**Streptomyces coelicolor ectD Ectoine dioxygenase**

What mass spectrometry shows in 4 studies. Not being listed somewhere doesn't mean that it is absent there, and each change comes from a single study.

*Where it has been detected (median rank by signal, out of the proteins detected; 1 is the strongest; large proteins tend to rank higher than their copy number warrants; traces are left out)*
- cultured cells  no. 280 of 1900 (4 studies, 86 to 1400)

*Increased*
- mycelium of Streptomyces coelicolor M1152 from batch fermentations vs mycelium of Streptomyces coelicolor M145 from batch fermentations | M1152 vs M145 at 33 h after inoculation | 2.2x (n=3)
- Streptomyces coelicolor colonies grown on SFM agar | strain 9H1A vs wild type | 1.5x (n=3)

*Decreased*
- mycelium of Streptomyces coelicolor M145 from batch fermentations | 41 h vs 29 h after inoculation (after vs before phosphate depletion) | 1.8x (n=3)
- Streptomyces coelicolor colonies grown on SFM agar | strain 2H1I vs wild type | 2.2x (n=3)